== Cavia porcellus DNM2 – Uncharacterized protein ==

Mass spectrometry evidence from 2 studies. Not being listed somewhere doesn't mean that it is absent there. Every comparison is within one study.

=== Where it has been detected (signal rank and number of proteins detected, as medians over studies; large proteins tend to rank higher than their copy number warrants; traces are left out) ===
• choroid: no. 260 of 6700 (1 study)
• sclera: no. 950 of 6100 (1 study)
• cochlea: no. 460 of 1300 (1 study)